# Naringenin 7-O-glucoside

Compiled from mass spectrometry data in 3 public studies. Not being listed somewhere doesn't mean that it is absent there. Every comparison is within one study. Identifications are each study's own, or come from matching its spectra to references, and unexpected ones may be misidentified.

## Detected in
• stomach contents (Mus musculus) [1 study]
• proximal small intestine contents (Mus musculus) [1 study]
• mid small intestine contents (Mus musculus) [1 study]
• distal small intestine contents (Mus musculus) [1 study]
• flag leaf (Oryza sativa) [1 study]
• leaf (Oryza sativa) [1 study]

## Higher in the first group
• amoxicillin vs vehicle, in luminal contents of the cecum of C57BL/6 mice: 2.1x (n=6)

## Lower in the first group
• amoxicillin vs vehicle, in luminal contents of the distal small intestine of C57BL/6 mice: 3.6x (n=6)
• amoxicillin vs vehicle, in luminal contents of the mid small intestine of C57BL/6 mice: 4.9x (n=6)
• amoxicillin vs vehicle, in luminal contents of the proximal small intestine of C57BL/6 mice: 9.4x (n=6)